== Cationic polar metabolites of human IMR90 fibroblasts exposed to exosomes from mouse fibroblasts expressing a non-secreted CtBP2 mutant (rows 1–114 of 229) ==

CtBP2 is a transcriptional corepressor whose activity depends on binding NADH, so it can act as a sensor of the cell's redox state. The study reports that CtBP2 is released in exosomes and may promote healthy ageing. Mouse embryonic fibroblasts carrying a knock-in HA-tagged CtBP2 mutant that lacks the metabolite-binding pocket release exosomes without CtBP2. Human IMR90 lung fibroblasts were treated with these exosomes for 1.5 days, and their small polar metabolites were profiled by capillary electrophoresis–mass spectrometry in positive ion mode, as the control for cells given CtBP2-containing exosomes.

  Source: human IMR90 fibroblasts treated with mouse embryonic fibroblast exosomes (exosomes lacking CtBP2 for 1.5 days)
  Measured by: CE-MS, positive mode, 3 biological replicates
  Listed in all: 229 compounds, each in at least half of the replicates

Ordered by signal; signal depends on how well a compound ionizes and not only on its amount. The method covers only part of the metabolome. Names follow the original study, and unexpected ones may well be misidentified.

1. Glutamic acid
2. Glutamine
3. Proline
4. Threonine
5. Leucine
6. Glutathione
7. Phenylalanine
8. Isoleucine
9. Glutathione disulfide
10. Tyrosine
11. Valine
12. Phosphorylcholine
13. Alanine
14. Aspartic acid
15. Glycerophosphocholine
16. Glycine
17. Serine
18. Creatine
19. Histidine
20. Lysine
21. Asparagine
22. Arginine
23. Methionine
24. Tryptophan
25. 4-Oxoproline
26. Betaine
27. 1-Methylnicotinamide
28. Glycerophosphoethanolamine
29. Hypotaurine
30. Cystathionine
31. Carnitine
32. Glycerol
33. Hydroxyproline
34. Thiazolidine-4-carboxylic acid
35. O-Acetylcarnitine
36. Gly-Asp
37. 2-Aminoadipic acid
38. beta-Alanine
39. Methionine sulfoxide
40. Ser-Glu
41. N-Acetylserine
42. GABA
43. CAR 3:0
44. Argininosuccinic acid
45. 1-Pyrroline-5-carboxylic acid
46. Taurine
47. Thiamine
48. S-Adenosylmethionine
49. gamma-Butyrobetaine
50. Pyridoxine
51. Creatinine
52. Gly-Gly
53. Adenosine
54. S-Methylglutathione
55. 5-Aminovaleric acid
56. CAR 5:0
57. Spermidine
58. Citrulline
59. Pro-Hyp
60. 2-Aminobutyric acid
61. CDP-ethanolamine
62. Nicotinamide
63. 5'-Methylthioadenosine
64. Asp-Gly
65. CAR 4:0
66. N-Acetyllysine
67. gamma-Glutamylleucine
68. gamma-Glutamylvaline
69. Ophthalmic acid
70. N-(1-Deoxy-1-fructosyl)glycine
71. Saccharopine
72. Spermine
73. Gluconolactone
74. 2-Methylserine
75. gamma-Glutamylglycine
76. S-Adenosylhomocysteine
77. Pipecolic acid
78. 3-Methylhistidine
79. gamma-Glutamylglutamic acid
80. N-Acetylornithine
81. Sarcosine
82. N6,N6,N6-Trimethyllysine
83. Inosine
84. Putrescine
85. trans-Glutaconic acid
86. N-(1-Deoxy-1-fructosyl)leucine
87. Cytidine
88. 3-Amino-2-piperidone
89. Guanosine
90. N-(1-Deoxy-1-fructosyl)threonine
91. Pyridoxal
92. S-Lactoylglutathione
93. S-(2-Carboxyethyl)cysteine
94. Gly-Pro-Hyp
95. Pyridoxamine 5'-phosphate
96. gamma-Glutamylcysteine
97. Ethanolamine
98. Glu-Glu
99. gamma-Glutamylaspartic acid
100. Ala-Hyp
101. Adenine
102. gamma-Glutamylthreonine
103. ADMA
104. 3-Hydroxyisovalerylcarnitine
105. Hypoxanthine
106. Fructosyl-valine
107. N6-Acetyllysine
108. Kynurenine
109. 4-Guanidinobutyric acid
110. Riboflavin
111. Ala-Ala
112. Acetylpyrazine
113. Gly-Gly-Gly
114. 3-Guanidinopropionic acid

Free amino acids lead the list, with glutamate and glutamine at the top, followed by proline and the essential amino acids. Reduced and oxidized glutathione give similar signals, which may partly reflect oxidation during extraction. Choline-pathway intermediates such as phosphorylcholine and glycerophosphocholine also rank high, along with creatine.